# REXO2, Oligoribonuclease, mitochondrial, Sus scrofa

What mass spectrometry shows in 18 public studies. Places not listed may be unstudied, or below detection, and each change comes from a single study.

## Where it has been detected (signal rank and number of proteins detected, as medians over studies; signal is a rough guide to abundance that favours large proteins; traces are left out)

granulosa cells — rank 240 of 3100 (1 study)
IPEC-J2 cells — rank 280 of 2000 (1 study)
IPEC-J2 cells (Sus scrofa with Salmonella enterica) — rank 360 of 2100 (1 study)
pancreatic ductal organoids — rank 860 of 8300 (1 study)
liver — rank 1300 of 5600 (1 study)
pancreas — rank 1500 of 6500 (2 studies, 1400 to 1700)
lung — rank 1400 of 4600 (1 study)
sperm — rank 1000 of 1800 (1 study)
fermented sausage (Sus scrofa with Lactococcus lactis) — rank 1100 of 1900 (1 study)
sperm — rank 1100 of 1700 (1 study)
oocytes — rank 1100 of 1700 (1 study)
stomach pylorus — rank 1400 of 3000 (1 study)
anterior pituitary cells — rank 2200 of 6400 (1 study)
stomach fundus — rank 1400 of 2400 (1 study)
endometrium — rank 2100 of 5100 (1 study)
lung — rank 2500 of 6100 (1 study)
lung upper lobe — rank 1800 of 2900 (1 study)
lung lower lobe — rank 2000 of 3200 (1 study)
distal colon — rank 2100 of 3200 (1 study)
caudate nucleus — rank 2800 of 5100 (1 study)
kidney — rank 2200 of 3300 (1 study)
duodenum — rank 2400 of 3500 (1 study)